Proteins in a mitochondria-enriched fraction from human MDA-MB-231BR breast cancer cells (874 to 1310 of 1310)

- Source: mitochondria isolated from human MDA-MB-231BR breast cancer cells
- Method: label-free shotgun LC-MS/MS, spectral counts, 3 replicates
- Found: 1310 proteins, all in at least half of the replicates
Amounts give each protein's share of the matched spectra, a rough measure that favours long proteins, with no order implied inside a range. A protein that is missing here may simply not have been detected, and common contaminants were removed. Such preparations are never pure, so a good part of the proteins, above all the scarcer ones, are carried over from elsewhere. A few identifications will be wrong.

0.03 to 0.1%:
ACTR1A (Alpha-centractin); ATP5MG (ATP synthase F(0) complex subunit g, mitochondrial); BCAP31 (B-cell receptor-associated protein 31); CCT6A (T-complex protein 1 subunit zeta); ECSIT (Evolutionarily conserved signaling intermediate in Toll pathway, mitochondrial); EIF2S1 (Eukaryotic translation initiation factor 2 subunit 1); EIF6 (Eukaryotic translation initiation factor 6); ERGIC3 (Endoplasmic reticulum-Golgi intermediate compartment protein 3); FAM162A (Protein FAM162A); LGMN (Legumain); PARVA (Alpha-parvin); POR (NADPH--cytochrome P450 reductase); SNTB2 (Beta-2-syntrophin); SNX2 (Sorting nexin-2).
STX5 (Syntaxin-5); TACO1 (Translational activator of cytochrome c oxidase 1); THEM6 (Protein THEM6); TMED1 (Transmembrane emp24 domain-containing protein 1).

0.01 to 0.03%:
AARS1 (Alanine--tRNA ligase, cytoplasmic); AARS2 (Alanine--tRNA ligase, mitochondrial); AASS (Alpha-aminoadipic semialdehyde synthase, mitochondrial); ABCC1 (Multidrug resistance-associated protein 1); ABCE1 (ATP-binding cassette sub-family E member 1); ABHD11 (sn-1-specific diacylglycerol lipase ABHD11); ABHD12 (Lysophosphatidylserine lipase ABHD12); ACADSB (Short/branched chain specific acyl-CoA dehydrogenase, mitochondrial); ACSF2 (Medium-chain acyl-CoA ligase ACSF2, mitochondrial); ACSF3 (Malonate--CoA ligase ACSF3, mitochondrial); ACSL5 (Long-chain-fatty-acid--CoA ligase 5); AGFG1 (Arf-GAP domain and FG repeat-containing protein 1); AGK (Acylglycerol kinase, mitochondrial); AGPAT1 (1-acyl-sn-glycerol-3-phosphate acyltransferase alpha); AIMP2 (Aminoacyl tRNA synthase complex-interacting multifunctional protein 2); AK2 (Adenylate kinase 2, mitochondrial); AK4 (Adenylate kinase 4, mitochondrial); ALDH5A1 (Succinate-semialdehyde dehydrogenase, mitochondrial); ALDH9A1 (4-trimethylaminobutyraldehyde dehydrogenase); AP2A2 (AP-2 complex subunit alpha-2); ARF4 (ADP-ribosylation factor 4); ARFGAP2 (ADP-ribosylation factor GTPase-activating protein 2); ARG2 (Arginase-2, mitochondrial); ARHGDIB (Rho GDP-dissociation inhibitor 2); ARMC1 (Armadillo repeat-containing protein 1).
ARMC10 (Armadillo repeat-containing protein 10); ARMCX3 (Armadillo repeat-containing X-linked protein 3); ASNS (Asparagine synthetase [glutamine-hydrolyzing]); ATF6 (Cyclic AMP-dependent transcription factor ATF-6 alpha); ATIC (Bifunctional purine biosynthesis protein ATIC); ATP2C1 (Calcium-transporting ATPase type 2C member 1); ATP6V1A (V-type proton ATPase catalytic subunit A); BAG2 (BAG family molecular chaperone regulator 2); BCL2L1 (Bcl-2-like protein 1); BCLAF1 (Bcl-2-associated transcription factor 1); BNIP1 (Vesicle transport protein SEC20); BPNT2 (Golgi-resident adenosine 3',5'-bisphosphate 3'-phosphatase); C7orf50 (Uncharacterized protein C7orf50); CACYBP (Calcyclin-binding protein); CALD1 (Caldesmon); CAPNS1 (Calpain small subunit 1); CARS1 (Cysteine--tRNA ligase, cytoplasmic); CCDC51 (Coiled-coil domain-containing protein 51); CCDC90B (Coiled-coil domain-containing protein 90B, mitochondrial); CD274 (Programmed cell death 1 ligand 1); CD320 (CD320 antigen); CDC37 (Hsp90 co-chaperone Cdc37); CDC42EP4 (Cdc42 effector protein 4); CDK1 (Cyclin-dependent kinase 1); CDV3 (Protein CDV3 homolog).
CFL2 (Cofilin-2); CHCHD4 (Mitochondrial intermembrane space import and assembly protein 40); CLCN3 (H(+)/Cl(-) exchange transporter 3); CLPTM1 (Putative lipid scramblase CLPTM1); CMC1 (COX assembly mitochondrial protein homolog); CNP (2',3'-cyclic-nucleotide 3'-phosphodiesterase); CNPY2 (Protein canopy homolog 2); CNPY3 (Protein canopy homolog 3); COA6 (Cytochrome c oxidase assembly factor 6 homolog); CORO1C (Coronin-1C); COTL1 (Coactosin-like protein); COX6B1 (Cytochrome c oxidase subunit 6B1); CPNE1 (Copine-1); CPSF7 (Cleavage and polyadenylation specificity factor subunit 7); CRAT (Carnitine O-acetyltransferase); CRELD1 (Protein disulfide isomerase CRELD1); CSRP2 (Cysteine and glycine-rich protein 2); CST3 (Cystatin-C); CTSB (Cathepsin B); CUX1 (Protein CASP); CYFIP1 (Cytoplasmic FMR1-interacting protein 1); DAD1 (Dolichyl-diphosphooligosaccharide--protein glycosyltransferase subunit DAD1); DCTN2 (Dynactin subunit 2); DCUN1D3 (DCN1-like protein 3); DENR (Density-regulated protein).
DERL1 (Derlin-1); DLG1 (Disks large homolog 1); DNAJA3 (DnaJ homolog subfamily A member 3, mitochondrial); DNASE2 (Deoxyribonuclease-2-alpha); DNMT1 (DNA (cytosine-5)-methyltransferase 1); DRG1 (Developmentally-regulated GTP-binding protein 1); DYNLRB1 (Dynein light chain roadblock-type 1); EBNA1BP2 (Probable rRNA-processing protein EBP2); EDF1 (Endothelial differentiation-related factor 1); EEF1A2 (Elongation factor 1-alpha 2); EFHD2 (EF-hand domain-containing protein D2); EFTUD2 (116 kDa U5 small nuclear ribonucleoprotein component); EHBP1L1 (EH domain-binding protein 1-like protein 1); EHD2 (EH domain-containing protein 2); EHHADH (Peroxisomal bifunctional enzyme); EIF1B (Eukaryotic translation initiation factor 1b); EIF2AK2 (Interferon-induced, double-stranded RNA-activated protein kinase); EIF2S2 (Eukaryotic translation initiation factor 2 subunit 2); EIF3L (Eukaryotic translation initiation factor 3 subunit L); EIF4A3 (Eukaryotic initiation factor 4A-III); EIF4G1 (Eukaryotic translation initiation factor 4 gamma 1); EIF5B (Eukaryotic translation initiation factor 5B); ELAVL1 (ELAV-like protein 1); ELOVL1 (Very long chain fatty acid elongase 1); EMC3 (ER membrane protein complex subunit 3).
EMD (Emerin); ENG (Endoglin); ENPP1 (Ectonucleotide pyrophosphatase/phosphodiesterase family member 1); EPCAM (Epithelial cell adhesion molecule); EPN1 (Epsin-1); ERAL1 (GTPase Era, mitochondrial); ERG28 (Ergosterol biosynthetic protein 28 homolog); ERLEC1 (Endoplasmic reticulum lectin 1); ERP44 (Endoplasmic reticulum resident protein 44); ETF1 (Eukaryotic peptide chain release factor subunit 1); ETHE1 (Persulfide dioxygenase ETHE1, mitochondrial); EVI2B (Protein EVI2B); FAHD2A (Oxaloacetate tautomerase FAHD2A, mitochondrial); FAM129A (Protein Niban); FAM213A (Redox-regulatory protein FAM213A); FAR1 (Fatty acyl-CoA reductase 1); FARSB (Phenylalanine--tRNA ligase beta subunit); FASN (Fatty acid synthase); FASTKD5 (FAST kinase domain-containing protein 5, mitochondrial); FAT1 (Protocadherin Fat 1); FEN1 (Flap endonuclease 1); FKBP10 (Peptidyl-prolyl cis-trans isomerase FKBP10); FKBP2 (Peptidyl-prolyl cis-trans isomerase FKBP2); FKBP4 (Peptidyl-prolyl cis-trans isomerase FKBP4); FNDC3B (Fibronectin type III domain-containing protein 3B).
FOXRED1 (FAD-dependent oxidoreductase domain-containing protein 1); FYCO1 (FYVE and coiled-coil domain-containing protein 1); G3BP1 (Ras GTPase-activating protein-binding protein 1); GAA (Lysosomal alpha-glucosidase); GABARAPL2 (Gamma-aminobutyric acid receptor-associated protein-like 2); GALNT3 (Polypeptide N-acetylgalactosaminyltransferase 3); GALNT6 (Polypeptide N-acetylgalactosaminyltransferase 6); GART (Trifunctional purine biosynthetic protein adenosine-3); GBA (Glucosylceramidase); GCAT (2-amino-3-ketobutyrate coenzyme A ligase, mitochondrial); GHDC (GH3 domain-containing protein); GIPC1 (PDZ domain-containing protein GIPC1); GK (Glycerol kinase); GLA (Alpha-galactosidase A); GLIPR1 (Glioma pathogenesis-related protein 1); GNL3 (Guanine nucleotide-binding protein-like 3); GPAT3 (Glycerol-3-phosphate acyltransferase 3); GPX1 (Glutathione peroxidase 1); GPX8 (Probable glutathione peroxidase 8); GSTP1 (Glutathione S-transferase P); GTF2F1 (General transcription factor IIF subunit 1); GTPBP10 (GTP-binding protein 10); H2AC1 (Histone H2A type 1-A); HARS2 (Histidine--tRNA ligase, mitochondrial); HDLBP (Vigilin).
HEBP1 (Heme-binding protein 1); HEXA (Beta-hexosaminidase subunit alpha); HEXB (Beta-hexosaminidase subunit beta); HINT1 (Adenosine 5'-monophosphoramidase HINT1); HNRNPL (Heterogeneous nuclear ribonucleoprotein L); HNRNPUL2 (Heterogeneous nuclear ribonucleoprotein U-like protein 2); HPCAL1 (Hippocalcin-like protein 1); HSD17B11 (Estradiol 17-beta-dehydrogenase 11); HSD17B8 ((3R)-3-hydroxyacyl-CoA dehydrogenase); IFI16 (Gamma-interferon-inducible protein 16); ILK (Scaffold protein ILK); IMPDH2 (Inosine-5'-monophosphate dehydrogenase 2); IST1 (IST1 homolog); ITGA5 (Integrin alpha-5); ITGB4 (Integrin beta-4); KDELR1 (ER lumen protein-retaining receptor 1); KIAA2013 (Uncharacterized protein KIAA2013); KIF4A (Chromosome-associated kinesin KIF4A); KPNA2 (Importin subunit alpha-1); LAMC2 (Laminin subunit gamma-2); LAMTOR1 (Ragulator complex protein LAMTOR1); LAMTOR5 (Ragulator complex protein LAMTOR5); LGALS3BP (Galectin-3-binding protein); LIMA1 (LIM domain and actin-binding protein 1); LOX (Protein-lysine 6-oxidase).
LRRC8A (Volume-regulated anion channel subunit LRRC8A); LRRFIP1 (Leucine-rich repeat flightless-interacting protein 1); LSS (Lanosterol synthase); MALSU1 (Mitochondrial assembly of ribosomal large subunit protein 1); MAN1B1 (Endoplasmic reticulum mannosyl-oligosaccharide 1,2-alpha-mannosidase); MAOA (Amine oxidase [flavin-containing] A); MAPK1 (Mitogen-activated protein kinase 1); MAPRE1 (Microtubule-associated protein RP/EB family member 1); MCCC1 (Methylcrotonoyl-CoA carboxylase subunit alpha, mitochondrial); MCFD2 (Multiple coagulation factor deficiency protein 2); MDK (Midkine); ME3 (NADP-dependent malic enzyme, mitochondrial); MECR (Enoyl-[acyl-carrier-protein] reductase, mitochondrial); MGME1 (Mitochondrial genome maintenance exonuclease 1); MMUT (Methylmalonyl-CoA mutase, mitochondrial); MPDU1 (Mannose-P-dolichol utilization defect 1 protein); MRPL1 (Large ribosomal subunit protein uL1m); MRPL13 (Large ribosomal subunit protein uL13m); MRPL2 (Large ribosomal subunit protein uL2m); MRPL22 (Large ribosomal subunit protein uL22m); MRPL23 (Large ribosomal subunit protein uL23m); MRPL27 (Large ribosomal subunit protein bL27m); MRPL28 (Large ribosomal subunit protein bL28m); MRPL3 (Large ribosomal subunit protein uL3m); MRPL38 (Large ribosomal subunit protein mL38).
MRPL43 (Large ribosomal subunit protein mL43); MRPL47 (Large ribosomal subunit protein uL29m); MRPL49 (Large ribosomal subunit protein mL49); MRPL58 (Large ribosomal subunit protein mL62); MRPS2 (Small ribosomal subunit protein uS2m); MRPS28 (Small ribosomal subunit protein bS1m); MRPS35 (Small ribosomal subunit protein mS35); MRRF (Ribosome-recycling factor, mitochondrial); MSH2 (DNA mismatch repair protein Msh2); MSRA (Mitochondrial peptide methionine sulfoxide reductase); MTCH1 (Mitochondrial carrier homolog 1); MTERF3 (Transcription termination factor 3, mitochondrial); MTPAP (Poly(A) RNA polymerase, mitochondrial); MYADM (Myeloid-associated differentiation marker); NAPG (Gamma-soluble NSF attachment protein); NARS1 (Asparagine--tRNA ligase, cytoplasmic); NBAS (NBAS subunit of NRZ tethering complex); NDUFA12 (NADH dehydrogenase [ubiquinone] 1 alpha subcomplex subunit 12); NDUFA4 (Cytochrome c oxidase subunit NDUFA4); NDUFAF1 (Complex I intermediate-associated protein 30, mitochondrial); NDUFB1 (NADH dehydrogenase [ubiquinone] 1 beta subcomplex subunit 1); NDUFB8 (NADH dehydrogenase [ubiquinone] 1 beta subcomplex subunit 8, mitochondrial); NDUFB9 (NADH dehydrogenase [ubiquinone] 1 beta subcomplex subunit 9); NDUFS5 (NADH dehydrogenase [ubiquinone] iron-sulfur protein 5); NIT2 (Omega-amidase NIT2).
NLN (Neurolysin, mitochondrial); NME1 (Nucleoside diphosphate kinase A); NME2 (Nucleoside diphosphate kinase B); NONO (Non-POU domain-containing octamer-binding protein); NPEPPS (Puromycin-sensitive aminopeptidase); NRAS (GTPase NRas); NSFL1C (NSFL1 cofactor p47); NT5DC3 (5'-nucleotidase domain-containing protein 3); NUDT19 (Acyl-coenzyme A diphosphatase NUDT19); NUMB (Protein numb homolog); NUP93 (Nuclear pore complex protein Nup93); OAF (Out at first protein homolog); OBSCN (Obscurin); OCIAD1 (OCIA domain-containing protein 1); OCLN (Occludin); OXA1L (Mitochondrial inner membrane protein OXA1L); OXSM (3-oxoacyl-[acyl-carrier-protein] synthase, mitochondrial); P4HA2 (Prolyl 4-hydroxylase subunit alpha-2); PAFAH1B2 (Platelet-activating factor acetylhydrolase IB subunit alpha2); PAM16 (Mitochondrial import inner membrane translocase subunit TIM16); PARK7 (Parkinson disease protein 7); PDAP1 (28 kDa heat- and acid-stable phosphoprotein); PDF (Peptide deformylase, mitochondrial); PDIA5 (Protein disulfide-isomerase A5); PDLIM7 (PDZ and LIM domain protein 7).
PET100 (Protein PET100 homolog, mitochondrial); PEX3 (Peroxisomal biogenesis factor 3); PFKP (ATP-dependent 6-phosphofructokinase, platelet type); PGD (6-phosphogluconate dehydrogenase, decarboxylating); PHGDH (D-3-phosphoglycerate dehydrogenase); PIGT (GPI-anchor transamidase component PIGT); PIGU (GPI-anchor transamidase component PIGU); PKP2 (Plakophilin-2); PLD3 (5'-3' exonuclease PLD3); POFUT1 (GDP-fucose protein O-fucosyltransferase 1); POLDIP2 (Polymerase delta-interacting protein 2); PPIC (Peptidyl-prolyl cis-trans isomerase C); PPP1CC (Serine/threonine-protein phosphatase PP1-gamma catalytic subunit); PPP2R1A (Serine/threonine-protein phosphatase 2A 65 kDa regulatory subunit A alpha isoform); PPT1 (Palmitoyl-protein thioesterase 1); PRDX6 (Peroxiredoxin-6); PRKCD (Protein kinase C delta type); PSMA1 (Proteasome subunit alpha type-1); PSMA2 (Proteasome subunit alpha type-2); PSMA3 (Proteasome subunit alpha type-3); PSMA5 (Proteasome subunit alpha type-5); PSMB5 (Proteasome subunit beta type-5); PSMC3 (26S proteasome regulatory subunit 6A); PSMD2 (26S proteasome non-ATPase regulatory subunit 2); PSME1 (Proteasome activator complex subunit 1).
PSME2 (Proteasome activator complex subunit 2); PTBP1 (Polypyrimidine tract-binding protein 1); PTCD1 (Pentatricopeptide repeat-containing protein 1, mitochondrial); PTPMT1 (Phosphatidylglycerophosphatase and protein-tyrosine phosphatase 1); PTPN2 (Tyrosine-protein phosphatase non-receptor type 2); PTPRF (Receptor-type tyrosine-protein phosphatase F); PUS1 (tRNA pseudouridine synthase A, mitochondrial); PXDN (Peroxidasin homolog); PYGB (Glycogen phosphorylase, brain form); RAB12 (Ras-related protein Rab-12); RAB27A (Ras-related protein Rab-27A); RAB27B (Ras-related protein Rab-27B); RAB5A (Ras-related protein Rab-5A); RAB8A (Ras-related protein Rab-8A); RAB9A (Ras-related protein Rab-9A); RAI14 (Ankycorbin); RALY (RNA-binding protein Raly); RBM39 (RNA-binding protein 39); RCN3 (Reticulocalbin-3); RDH11 (Retinol dehydrogenase 11); RHOT2 (Mitochondrial Rho GTPase 2); RMDN3 (Regulator of microtubule dynamics protein 3); RPL10 (Large ribosomal subunit protein uL16); RPL11 (Large ribosomal subunit protein uL5); RPL14 (Large ribosomal subunit protein eL14).
RPL17 (Large ribosomal subunit protein uL22); RPL18A (Large ribosomal subunit protein eL20); RPL22 (Large ribosomal subunit protein eL22); RPL23 (Large ribosomal subunit protein uL14); RPL23A (Large ribosomal subunit protein uL23); RPL26L1 (Ribosomal protein uL24-like); RPL27 (Large ribosomal subunit protein eL27); RPL27A (Large ribosomal subunit protein uL15); RPL36 (Large ribosomal subunit protein eL36); RPLP1 (Large ribosomal subunit protein P1); RPS13 (Small ribosomal subunit protein uS15); RPS14 (Small ribosomal subunit protein uS11); RPS17 (Small ribosomal subunit protein eS17); RPS18 (Small ribosomal subunit protein uS13); RPS2 (Small ribosomal subunit protein uS5); RPS20 (Small ribosomal subunit protein uS10); RPS25 (Small ribosomal subunit protein eS25); RPS27 (Small ribosomal subunit protein eS27); RPS9 (Small ribosomal subunit protein uS4); RRAS (Ras-related protein R-Ras); RRAS2 (Ras-related protein R-Ras2); RSL1D1 (Ribosomal L1 domain-containing protein 1); RTN3 (Reticulon-3); S100A11 (Protein S100-A11); SAFB (Scaffold attachment factor B1).
SARS1 (Serine--tRNA ligase, cytoplasmic); SBDS (Ribosome maturation protein SBDS); SCO2 (Protein SCO2 homolog, mitochondrial); SCP2 (Non-specific lipid-transfer protein); SDC1 (Syndecan-1); SDCBP (Syntenin-1); SDF2L1 (Stromal cell-derived factor 2-like protein 1); SEC23B (Protein transport protein Sec23B); SEC61G (Protein transport protein Sec61 subunit gamma); SEPTIN10 (Septin-10); SF3B1 (Splicing factor 3B subunit 1); SF3B2 (Splicing factor 3B subunit 2); SGPL1 (Sphingosine-1-phosphate lyase 1); SGPP1 (Sphingosine-1-phosphate phosphatase 1); SLC12A2 (Solute carrier family 12 member 2); SLC25A1 (Tricarboxylate transport protein, mitochondrial); SLC25A19 (Mitochondrial thiamine pyrophosphate carrier); SLC27A4 (Long-chain fatty acid transport protein 4); SLC5A6 (Sodium-dependent multivitamin transporter); SMC3 (Structural maintenance of chromosomes protein 3); SNRNP200 (U5 small nuclear ribonucleoprotein 200 kDa helicase); SNX12 (Sorting nexin-12); SNX27 (Sorting nexin-27); SNX6 (Sorting nexin-6); SPCS2 (Signal peptidase complex subunit 2).
SPG7 (Mitochondrial inner membrane m-AAA protease component paraplegin); SPINT2 (Kunitz-type protease inhibitor 2); SRP14 (Signal recognition particle 14 kDa protein); SRP68 (Signal recognition particle subunit SRP68); SRSF1 (Serine/arginine-rich splicing factor 1); SSFA2 (Sperm-specific antigen 2); STIP1 (Stress-induced-phosphoprotein 1); STK10 (Serine/threonine-protein kinase 10); STK24 (Serine/threonine-protein kinase 24); STMN1 (Stathmin); STX6 (Syntaxin-6); SUMF2 (Inactive C-alpha-formylglycine-generating enzyme 2); SUPV3L1 (ATP-dependent RNA helicase SUPV3L1, mitochondrial); TAGLN2 (Transgelin-2); TAMM41 (Phosphatidate cytidylyltransferase, mitochondrial); TAOK3 (Serine/threonine-protein kinase TAO3); TAP1 (Antigen peptide transporter 1); TARS2 (Threonine--tRNA ligase, mitochondrial); TBL2 (Transducin beta-like protein 2); TBXAS1 (Thromboxane-A synthase); TCP1 (T-complex protein 1 subunit alpha); TEX264 (Testis-expressed protein 264); THNSL1 (Threonine synthase-like 1); TIMM13 (Mitochondrial import inner membrane translocase subunit Tim13); TIMM17A (Mitochondrial import inner membrane translocase subunit Tim17-A).
TIMM29 (Mitochondrial import inner membrane translocase subunit Tim29); TIMM8B (Mitochondrial import inner membrane translocase subunit Tim8 B); TJP1 (Tight junction protein 1); TLN2 (Talin-2); TMED4 (Transmembrane emp24 domain-containing protein 4); TMEM109 (Voltage-gated monoatomic cation channel TMEM109); TMEM126A (Transmembrane protein 126A); TMEM165 (Putative divalent cation/proton antiporter TMEM165); TMEM192 (Transmembrane protein 192); TMEM214 (Transmembrane protein 214); TMEM245 (Transmembrane protein 245); TMEM33 (Transmembrane protein 33); TMEM70 (Transmembrane protein 70, mitochondrial); TMF1 (TATA element modulatory factor); TMOD3 (Tropomodulin-3); TNFRSF10B (Tumor necrosis factor receptor superfamily member 10B); TNFRSF10D (Tumor necrosis factor receptor superfamily member 10D); TNIK (TRAF2 and NCK-interacting protein kinase); TPBG (Trophoblast glycoprotein); TPR (Nucleoprotein TPR); TPT1 (Translationally-controlled tumor protein); TRAM1 (Translocating chain-associated membrane protein 1); TRIM28 (Transcription intermediary factor 1-beta); TRMT2B (tRNA (uracil(54)-C(5))-methyltransferase homolog); TRMT5 (tRNA (guanine(37)-N(1))-methyltransferase).
TSPAN6 (Tetraspanin-6); TXN2 (Thioredoxin, mitochondrial); U2AF2 (Splicing factor U2AF 65 kDa subunit); UBAP2L (Ubiquitin-associated protein 2-like); UBE2I (SUMO-conjugating enzyme UBC9); UBTF (Nucleolar transcription factor 1); UBXN4 (UBX domain-containing protein 4); UFL1 (E3 UFM1-protein ligase 1); UQCC2 (Ubiquinol-cytochrome c reductase complex assembly factor 2); UQCR10 (Cytochrome b-c1 complex subunit 9); UQCRH (Cytochrome b-c1 complex subunit 6, mitochondrial); USO1 (General vesicular transport factor p115); VPS45 (Vacuolar protein sorting-associated protein 45); WARS2 (Tryptophan--tRNA ligase, mitochondrial); YIPF3 (Protein YIPF3); YWHAG (14-3-3 protein gamma); YWHAH (14-3-3 protein eta); ZNF185 (Zinc finger protein 185); ZYX (Zyxin).